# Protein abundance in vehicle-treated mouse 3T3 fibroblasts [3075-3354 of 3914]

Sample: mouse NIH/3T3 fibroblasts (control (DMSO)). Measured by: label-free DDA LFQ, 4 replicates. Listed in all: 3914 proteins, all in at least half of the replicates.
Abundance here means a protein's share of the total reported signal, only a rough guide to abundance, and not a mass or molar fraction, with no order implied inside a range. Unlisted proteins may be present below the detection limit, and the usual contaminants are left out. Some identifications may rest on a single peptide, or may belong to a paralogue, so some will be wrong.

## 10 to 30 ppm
Arf-GAP with coiled-coil, ANK repeat and PH domain-containing protein 2 (Acap2) [Q6ZQK5]; ADP-ribosylhydrolase ARH3 (Adprs) [Q8CG72]; 1-acyl-sn-glycerol-3-phosphate acyltransferase gamma (Agpat3) [Q9D517]; Acylamino-acid-releasing enzyme (Apeh) [Q8R146]; ADP-ribosylation factor GTPase-activating protein 1 (Arfgap1) [Q9EPJ9]; ADP-ribosylation factor-related protein 1 (Arfrp1) [Q8BXL7]; Set1/Ash2 histone methyltransferase complex subunit ASH2 (Ash2l) [Q91X20]; 2-oxoisovalerate dehydrogenase subunit beta, mitochondrial (Bckdhb) [Q6P3A8]; Coiled-coil domain-containing protein 12 (Ccdc12) [Q8R344]; Coiled-coil domain-containing protein 25 (Ccdc25) [Q78PG9]; Coiled-coil domain-containing protein 43 (Ccdc43) [Q9CR29]; CD109 antigen (Cd109) [Q8R422]; Protein CIP2A (Cip2a) [Q8BWY9]; Collagen alpha-1(IV) chain (Col4a1) [P02463]; ATP-dependent RNA helicase DDX50 (Ddx50) [Q99MJ9].
Disco-interacting protein 2 homolog B (Dip2b) [Q3UH60]; Dipeptidyl peptidase 9 (Dpp9) [Q8BVG4]; Polypeptide N-acetylgalactosaminyltransferase 1 (Galnt1/Galnt13) [O08912]; Retinoic acid-induced protein 3 (Gprc5a) [Q8BHL4]; Growth factor receptor-bound protein 10 (Grb10) [Q60760]; GDH/6PGL endoplasmic bifunctional protein (H6pd) [Q8CFX1]; HEAT repeat-containing protein 5B (Heatr5b) [Q8C547]; U3 small nucleolar ribonucleoprotein protein IMP3 (Imp3) [Q921Y2]; Integrin beta-3 (Itgb3) [O54890]; RNA polymerase-associated protein LEO1 (Leo1) [Q5XJE5]; Lipopolysaccharide-responsive and beige-like anchor protein (Lrba) [Q9ESE1]; Large ribosomal subunit protein mL62 (Mrpl58) [Q8R035]; H/ACA ribonucleoprotein complex subunit 3 (Nop10) [Q9CQS2]; Histone-lysine N-methyltransferase NSD2 (Nsd2) [Q8BVE8]; Nuclear pore complex protein Nup153 (Nup153) [E9Q3G8].
tRNA N6-adenosine threonylcarbamoyltransferase (Osgep) [Q8BWU5]; Deubiquitinase OTUD6B (Otud6b) [Q8K2H2]; Programmed cell death protein 2 (Pdcd2) [P46718]; GPI-anchor transamidase (Pigk) [Q9CXY9]; Type 2 phosphatidylinositol 4,5-bisphosphate 4-phosphatase (Pip4p2) [Q9CZX7]; Phospholipid scramblase 3 (Plscr3) [Q9JIZ9]; DNA-directed RNA polymerases I and III subunit RPAC2 (Polr1d) [P97304]; Phostensin (Ppp1r18) [Q8BQ30]; Serine/threonine-protein phosphatase 2A 56 kDa regulatory subunit alpha isoform (Ppp2r5a) [Q6PD03]; RNA-binding protein 34 (Rbm34) [Q8C5L7]; E3 ubiquitin-protein ligase BRE1B (Rnf40) [Q3U319]; Ribonucleoside-diphosphate reductase subunit M2 (Rrm2/Rrm2b) [P11157]; Serine incorporator 1 (Serinc1) [Q9QZI8]; Mitochondrial glutamate carrier 1 (Slc25a22/Slc25a18) [Q9D6M3]; Ribosome biogenesis protein SLX9 homolog (Slx9) [P58468].
Striatin-4 (Strn4) [P58404]; Tuftelin-interacting protein 11 (Tfip11) [Q9ERA6]; Transmembrane protein 120A (Tmem120a) [Q8C1E7]; Mitochondrial import receptor subunit TOM20 homolog (Tomm20) [Q9DCC8]; Intermembrane lipid transfer protein VPS13A (Vps13a) [Q5H8C4]; WD repeat-containing protein 11 (Wdr11) [Q8K1X1]; Protein YIPF5 (Yipf5) [Q9EQQ2].

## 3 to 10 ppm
Protein Njmu-R1 (5730455P16Rik) [Q9CYI0]; Alanine--tRNA ligase, mitochondrial (Aars2) [Q14CH7]; Iron-sulfur clusters transporter ABCB7, mitochondrial (Abcb7) [Q61102]; Lysophosphatidylserine lipase ABHD12 (Abhd12) [Q99LR1]; Acylphosphatase-2 (Acyp2) [P56375]; Disintegrin and metalloproteinase domain-containing protein 9 (Adam9) [Q61072]; Arf-GAP with GTPase, ANK repeat and PH domain-containing protein 3 (Agap3) [Q8VHH5]; Allograft inflammatory factor 1-like (Aif1l) [Q9EQX4]; Aldo-keto reductase a (Akr1c12) [Q9JLI0]; N-acetylglucosamine-6-phosphate deacetylase (Amdhd2) [Q8JZV7]; Ankyrin-2 (Ank2) [Q8C8R3]; Ankyrin repeat domain-containing protein 13D (Ankrd13d/Ankrd13a) [Q6PD24]; Rho GTPase-activating protein 17 (Arhgap17) [Q3UIA2]; ADP-ribosylation factor-like protein 6 (Arl6) [O88848]; Armadillo repeat-containing X-linked protein 3 (Armcx3) [Q8BHS6]; Ankyrin repeat and SOCS box protein 6 (Asb6) [Q91ZU1]; ATPase family AAA domain-containing protein 2 (Atad2) [Q8CDM1]; Cyclic AMP-dependent transcription factor ATF-7 (Atf7/Atf2) [Q8R0S1]; Autophagy protein 5 (Atg5) [Q99J83]; Cell death regulator Aven (Aven) [Q9D9K3]; BAG family molecular chaperone regulator 5 (Bag5) [Q8CI32].
Beclin-1 (Becn1) [O88597]; Biorientation of chromosomes in cell division protein 1-like 1 (Bod1l/Bod1) [E9Q6J5]; Lys-63-specific deubiquitinase BRCC36 (Brcc3) [P46737]; BSD domain-containing protein 1 (Bsdc1) [Q80Y55]; Calcium/calmodulin-dependent protein kinase type II subunit gamma (Camk2g) [Q923T9]; Cullin-associated NEDD8-dissociated protein 2 (Cand2) [Q6ZQ73]; Coiled-coil domain-containing protein 86 (Ccdc86) [Q9JJ89]; Cyclin-K (Ccnk) [O88874]; Cell division cycle protein 23 homolog (Cdc23) [Q8BGZ4]; Cyclin-dependent kinase 7 (Cdk7) [Q03147]; Cilia- and flagella-associated protein 20 (Cfap20) [Q8BTU1]; Cholesin (Chlsn) [Q9CXL3]; CXADR-like membrane protein (Clmp) [Q8R373]; Citramalyl-CoA lyase, mitochondrial (Clybl) [Q8R4N0]; N-acylneuraminate cytidylyltransferase (Cmas) [Q99KK2]; Conserved oligomeric Golgi complex subunit 7 (Cog7) [Q3UM29]; COMM domain-containing protein 4 (Commd4) [Q9CQ02]; Heme A synthase COX15 (Cox15) [Q8BJ03]; Carnitine O-palmitoyltransferase 1, liver isoform (Cpt1a) [P97742]; Carnitine O-acetyltransferase (Crat) [P47934]; Cleavage stimulation factor subunit 2 tau variant (Cstf2t) [Q8C7E9].
Protein CUSTOS (Custos) [Q3UY34]; Deoxycytidine kinase (Dck) [P43346]; DCN1-like protein 5 (Dcun1d5) [Q9CXV9]; L-xylulose reductase (Dcxr) [Q91X52]; Probable ATP-dependent RNA helicase DDX10 (Ddx10) [Q80Y44]; Probable ATP-dependent RNA helicase DDX20 (Ddx20) [Q9JJY4]; Deoxyribose-phosphate aldolase (Dera) [Q91YP3]; Derlin-2 (Derl2) [Q8BNI4]; Diablo IAP-binding mitochondrial protein (Diablo) [Q9JIQ3]; Disks large-associated protein 5 (Dlgap5) [Q8K4R9]; DnaJ homolog subfamily C member 1 (Dnajc1) [Q61712]; Mitochondrial import inner membrane translocase subunit TIM14 (Dnajc19) [Q9CQV7]; DnaJ homolog subfamily C member 21 (Dnajc21) [E9Q8D0]; Dedicator of cytokinesis protein 1 (Dock1) [Q8BUR4]; Diphthine--ammonia ligase (Dph6) [Q9CQ28]; D-aminoacyl-tRNA deacylase 2 (Dtd2) [Q8BHA3]; Endothelin-converting enzyme 1 (Ece1) [Q4PZA2]; Evolutionarily conserved signaling intermediate in Toll pathway, mitochondrial (Ecsit) [Q9QZH6]; EEF1A lysine methyltransferase 1 (Eef1akmt1) [Q9CY45]; Histone-lysine N-methyltransferase EHMT2 (Ehmt2) [Q9Z148]; Interferon-induced, double-stranded RNA-activated protein kinase (Eif2ak2) [Q03963].
Elongin-A (Eloa) [Q8CB77]; Echinoderm microtubule-associated protein-like 4 (Eml4) [Q3UMY5]; Ephrin type-B receptor 3 (Ephb3/Ephb4/Ephb1/…) [P54754]; Epsin-2 (Epn2) [Q8CHU3]; Endoplasmic reticulum aminopeptidase 1 (Erap1) [Q9EQH2]; 3'-5' exoribonuclease 1 (Eri1) [Q7TMF2]; Exosome complex component MTR3 (Exosc6) [Q8BTW3]; Fas apoptotic inhibitory molecule 1 (Faim) [Q9WUD8]; Adrenodoxin, mitochondrial (Fdx1) [P46656]; Fasciculation and elongation protein zeta-2 (Fez2) [Q6TYB5]; Peptidyl-prolyl cis-trans isomerase FKBP7 (Fkbp7) [O54998]; Protein farnesyltransferase subunit beta (Fntb) [Q8K2I1]; Focadhesin (Focad) [A2AKG8]; Protein FRG1 (Frg1) [P97376]; FXYD domain-containing ion transport regulator 5 (Fxyd5) [P97808]; Large ribosomal subunit protein mL64 (Gadd45gip1) [Q9CR59]; N-acetylgalactosaminyltransferase 7 (Galnt7) [Q80VA0]; 1,4-alpha-glucan-branching enzyme (Gbe1) [Q9D6Y9]; GTP cyclohydrolase 1 feedback regulatory protein (Gchfr) [P99025]; Gem (Nuclear organelle) associated protein 4 (Gemin4) [Q6P6L6]; Alpha-galactosidase A (Gla) [P51569].
GMP reductase 2 (Gmpr2) [Q99L27]; Glucosamine 6-phosphate N-acetyltransferase (Gnpnat1) [Q9JK38]; General transcription factor IIE subunit 1 (Gtf2e1) [Q9D0D5]; HAUS augmin-like complex subunit 7 (Haus7) [Q8BKT8]; Holocytochrome c-type synthase (Hccs) [P53702]; E3 ubiquitin-protein ligase HECTD1 (Hectd1) [Q69ZR2]; High mobility group protein 20A (Hmg20a) [Q9DC33]; Estradiol 17-beta-dehydrogenase 11 (Hsd17b11) [Q9EQ06]; Hydroxysteroid dehydrogenase-like protein 2 (Hsdl2) [Q2TPA8]; Isoleucine--tRNA ligase, mitochondrial (Iars2) [Q8BIJ6]; Intraflagellar transport protein 27 homolog (Ift27) [Q9D0P8]; Integrator complex subunit 10 (Ints10) [Q8K2A7]; Integrator complex subunit 13 (IntS13) [Q8QZV7]; Integrin beta-5 (Itgb5) [O70309]; Influenza virus NS1A-binding protein homolog (Ivns1abp) [Q920Q8]; Protein IWS1 homolog (Iws1) [Q8C1D8]; 3-ketodihydrosphingosine reductase (Kdsr) [Q6GV12]; Kinesin-like protein KIF1B (Kif1b) [Q60575]; Kinesin-like protein KIF3A (Kif3a) [P28741]; Kin of IRRE-like protein 1 (Kirrel1) [Q80W68]; Small kinetochore-associated protein (Knstrn) [Q9D9Z1].
Kynurenine--oxoglutarate transaminase 3 (Kyat3) [Q71RI9]; Inner nuclear membrane protein Man1 (Lemd3) [Q9WU40]; Leucine-rich repeat-containing protein 20 (Lrrc20) [Q8CI70]; Protein LSM14 homolog B (Lsm14b) [Q8CGC4]; Mitotic spindle assembly checkpoint protein MAD1 (Mad1l1) [Q9WTX8]; m-AAA protease-interacting protein 1, mitochondrial (Maip1) [Q8BHE8]; Mannosyl-oligosaccharide 1,2-alpha-mannosidase IB (Man1a2) [P39098]; Mitogen-activated protein kinase 8 (Mapk8) [Q91Y86]; Methionine--tRNA ligase, mitochondrial (Mars2) [Q499X9]; Lysosomal dipeptide transporter MFSD1 (Mfsd1) [Q9DC37]; Alpha-1,6-mannosyl-glycoprotein 2-beta-N-acetylglucosaminyltransferase (Mgat2) [Q921V5]; Calcium uptake protein 2, mitochondrial (Micu2) [Q8CD10]; Mesoderm induction early response protein 1 (Mier1) [Q5UAK0]; Mitochondrial intermediate peptidase (Mipep) [A6H611]; C-type mannose receptor 2 (Mrc2) [Q64449]; Large ribosomal subunit protein uL11m (Mrpl11) [Q9CQF0]; Large ribosomal subunit protein bL20m (Mrpl20) [Q9CQL4]; Large ribosomal subunit protein uL22m (Mrpl22) [Q8BU88]; Large ribosomal subunit protein bL32m (Mrpl32) [Q9DCI9]; Large ribosomal subunit protein mL44 (Mrpl44) [Q9CY73]; Small ribosomal subunit protein mS40 (Mrps18b) [Q99N84].
Myocardin-related transcription factor B (Mrtfb) [P59759]; Metastasis-associated protein MTA3 (Mta3) [Q924K8]; Phosphatidylinositol-3,5-bisphosphate 3-phosphatase MTMR2 (Mtmr2) [Q9Z2D1]; N-alpha-acetyltransferase 11 (Naa11) [Q3UX61]; NEDD4 family-interacting protein 1 (Ndfip1) [Q8R0W6]; NADH dehydrogenase [ubiquinone] 1 alpha subcomplex subunit 5 (Ndufa5) [Q9CPP6]; Complex I intermediate-associated protein 30, mitochondrial (Ndufaf1) [Q9CWX2]; NADH dehydrogenase [ubiquinone] 1 beta subcomplex subunit 3 (Ndufb3) [Q9CQZ6]; NADH dehydrogenase [ubiquinone] 1 beta subcomplex subunit 9 (Ndufb9) [Q9CQJ8]; NADH dehydrogenase [ubiquinone] iron-sulfur protein 5 (Ndufs5) [Q99LY9]; NADH dehydrogenase [ubiquinone] iron-sulfur protein 8, mitochondrial (Ndufs8) [Q8K3J1]; Nuclear transcription factor Y subunit gamma (Nfyc) [P70353]; Polynucleotide 5'-hydroxyl-kinase NOL9 (Nol9) [Q3TZX8]; Death domain-containing membrane protein NRADD (Nradd) [Q8CJ26]; Cytosolic 5'-nucleotidase 3A (Nt5c3a) [Q9D020]; 5'-nucleotidase domain-containing protein 3 (Nt5dc3) [Q3UHB1]; Numb-like protein (Numbl) [O08919]; Protein odr-4 homolog (Odr4) [Q4PJX1]; Oxysterol-binding protein-related protein 3 (Osbpl3) [Q9DBS9]; Oxysterol-binding protein-related protein 8 (Osbpl8) [B9EJ86]; OTU domain-containing protein 4 (Otud4) [B2RRE7].
Phosphofurin acidic cluster sorting protein 1 (Pacs1) [Q8K212]; Poly(ADP-ribose) glycohydrolase (Parg) [O88622]; Lymphokine-activated killer T-cell-originated protein kinase (Pbk) [Q9JJ78]; PDZ domain-containing protein 8 (Pdzd8) [B9EJ80]; Inactive tyrosine-protein kinase PEAK1 (Peak1) [Q69Z38]; Peroxisomal biogenesis factor 3 (Pex3) [Q9QXY9]; Phosphatase and actin regulator 4 (Phactr4) [Q501J7]; Pleckstrin homology-like domain family A member 3 (Phlda3) [Q9WV95]; GPI ethanolamine phosphate transferase 1 (Pign) [Q9R1S3]; Phosphomevalonate kinase (Pmvk) [Q9D1G2]; Protein O-glucosyltransferase 3 (Poglut3) [G5E897]; DNA polymerase delta subunit 2 (Pold2) [O35654]; DNA-directed RNA polymerase II subunit RPB7 (Polr2g) [P62488]; Protein phosphatase 1 regulatory subunit 21 (Ppp1r21) [Q3TDD9]; Protein regulator of cytokinesis 1 (Prc1) [Q99K43]; Lysosomal Pro-X carboxypeptidase (Prcp) [Q7TMR0]; PSME3-interacting protein (Psme3ip1) [Q91WE2]; Paraspeckle component 1 (Pspc1) [Q8R326]; Prostaglandin reductase 2 (Ptgr2) [Q8VDQ1]; Uncharacterized protein FLJ45252 homolog (Q6PIU9); Rab GTPase-binding effector protein 2 (Rabep2) [Q91WG2].
Geranylgeranyl transferase type-2 subunit beta (Rabggtb) [P53612]; Serine hydrolase RBBP9 (Rbbp9) [O88851]; RNA-binding protein 15 (Rbm15) [Q0VBL3]; RalBP1-associated Eps domain-containing protein 1 (Reps1) [O54916]; Ribonuclease T2-B (Rnaset2b/Rnaset2a) [C0HKG6]; Rho-associated protein kinase 1 (Rock1) [P70335]; Ribosome production factor 1 (Rpf1) [Q7TND5]; Ribonuclease P protein subunit p38 (Rpp38) [Q80UU2]; Ribosomal RNA-processing protein 8 (Rrp8) [Q9DB85]; RNA polymerase-associated protein RTF1 homolog (Rtf1) [A2AQ19]; Protein strawberry notch homolog 1 (Sbno1) [Q689Z5]; Sec1 family domain-containing protein 2 (Scfd2) [Q8BTY8]; Protein SCO1 homolog, mitochondrial (Sco1) [Q5SUC9]; SCY1-like protein 2 (Scyl2) [Q8CFE4]; Small EDRK-rich factor 2 (Serf2/Serf1) [P84102]; Serine hydrolase-like protein (Serhl) [Q9EPB5]; Sigma non-opioid intracellular receptor 1 (Sigmar1) [O55242]; SLAIN motif-containing protein 2 (Slain2) [Q8CI08]; Neutral amino acid transporter B(0) (Slc1a5) [P51912]; Sodium-coupled neutral amino acid transporter 4 (Slc38a4) [Q8R1S9]; Zinc transporter ZIP10 (Slc39a10) [Q6P5F6].
Zinc transporter ZIP11 (Slc39a11) [Q8BWY7]; Maspardin (Spg21) [Q9CQC8]; S1 RNA-binding domain-containing protein 1 (Srbd1) [Q497V5]; Translocon-associated protein subunit gamma (Ssr3) [Q9DCF9]; Cohesin subunit SA-2 (Stag2) [O35638]; STAM-binding protein (Stambp) [Q9CQ26]; Metalloreductase STEAP2 (Steap2) [Q8BWB6]; CST complex subunit STN1 (Stn1) [Q8K2X3]; Syntaxin-4 (Stx4) [P70452]; Surfeit locus protein 1 (Surf1) [P09925]; TBC1 domain family member 17 (Tbc1d17) [Q8BYH7]; Serine/threonine-protein kinase TBK1 (Tbk1) [Q9WUN2]; tRNA (32-2'-O)-methyltransferase regulator THADA (Thada) [A8C756]; THO complex subunit 1 (Thoc1) [Q8R3N6]; THO complex subunit 5 homolog (Thoc5) [Q8BKT7]; Transmembrane protein 256 (Tmem256) [Q5F285]; Torsin-1A-interacting protein 2 (Tor1aip2) [Q8BYU6]; Trafficking protein particle complex subunit 4 (Trappc4) [Q9ES56]; Trafficking protein particle complex 8 (Trappc8) [A0A286YCX6]; Triple functional domain protein (Trio) [Q0KL02]; Telomerase RNA component interacting RNase (Trir) [Q9D735].
Pre-rRNA-processing protein TSR2 homolog (Tsr2) [Q8C8T8]; Tetratricopeptide repeat protein 39B (Ttc39b) [Q8BYY4]; Ubiquitin domain-containing protein UBFD1 (Ubfd1) [Q78JW9]; Putative E3 ubiquitin-protein ligase UBR7 (Ubr7) [Q8BU04]; E3 ubiquitin-protein ligase UHRF1 (Uhrf1) [Q8VDF2]; rRNA-processing protein UTP23 homolog (Utp23) [Q9CX11]; UDP-glucuronic acid decarboxylase 1 (Uxs1) [Q91XL3]; Vitamin K epoxide reductase complex subunit 1-like protein 1 (Vkorc1l1) [Q6TEK5]; Intermembrane lipid transfer protein VPS13C (Vps13c) [Q8BX70]; Vacuolar protein sorting-associated protein 16 homolog (Vps16) [Q920Q4]; VPS35 endosomal protein-sorting factor-like (Vps35l) [Q8BWQ6]; Wings apart-like protein homolog (Wapl) [Q65Z40]; WW domain-binding protein 4 (Wbp4) [Q61048]; WD repeat and HMG-box DNA-binding protein 1 (Wdhd1) [P59328]; WD repeat domain phosphoinositide-interacting protein 1 (Wipi1) [Q8R3E3]; Xyloside xylosyltransferase 1 (Xxylt1) [Q3U4G3]; Transcriptional repressor protein YY1 (Yy1/Yy2/Zfp42) [Q00899]; Protein zwilch homolog (Zwilch) [Q8R060].